Mus musculus Hist1h1b, Hist1h1b protein

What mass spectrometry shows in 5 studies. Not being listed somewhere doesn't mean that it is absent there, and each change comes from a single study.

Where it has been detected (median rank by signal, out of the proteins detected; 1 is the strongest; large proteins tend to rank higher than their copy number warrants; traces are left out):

* Hepa 1-6 cells: #29 of 4500 (1 study)
* muscle: #350 of 3500 (1 study)

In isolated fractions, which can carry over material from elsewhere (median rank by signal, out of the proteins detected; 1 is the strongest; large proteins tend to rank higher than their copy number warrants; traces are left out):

* forebrain excitatory neurons, nucleus: #44 of 2100 (1 study)
* MH-S cells, extracellular vesicles: #770 of 4300 (1 study)

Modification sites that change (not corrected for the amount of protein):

* S17 phosphorylation (Q1WWK3): quiescent primary lung fibroblasts from mice, grown to confluence in culture | 450 mOsm/l medium vs 350 mOsm/l control, both at 37 °C | 1.9-fold lower (n=2)
* S17 phosphorylation (Q1WWK3): quiescent primary lung fibroblasts from mice, grown to confluence in culture | 32 °C vs 37 °C, both in 350 mOsm/l medium | 1.5-fold lower (n=2)